## A0A1D6EAC4 L-ascorbate peroxidase S chloroplastic/mitochondrial, Zea mays

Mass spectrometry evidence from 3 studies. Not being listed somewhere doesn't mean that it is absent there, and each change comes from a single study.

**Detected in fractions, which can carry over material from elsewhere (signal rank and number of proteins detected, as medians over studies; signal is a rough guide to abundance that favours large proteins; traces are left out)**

root, soluble fraction  rank 210 of 1100 (1 study)
root apoplast, apoplastic fluid  rank 250 of 1200 (1 study)
leaf, depleted of abundant proteins  rank 330 of 2100 (1 study)